**Streptomyces coelicolor SCO4251 Secreted protein**

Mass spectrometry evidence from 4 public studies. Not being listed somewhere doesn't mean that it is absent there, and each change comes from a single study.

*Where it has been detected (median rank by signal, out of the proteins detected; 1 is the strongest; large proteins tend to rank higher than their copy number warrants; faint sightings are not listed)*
cultured cells	no. 910 of 1900 (4 studies, 600 to 1200)

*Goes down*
mycelium of Streptomyces coelicolor M1152 from batch fermentations vs mycelium of Streptomyces coelicolor M145 from batch fermentations; M1152 vs M145 at 33 h after inoculation: 2.3x (n=3)
Streptomyces coelicolor colonies grown on SFM agar; strain 9H1B vs wild type: 1.9x (n=3)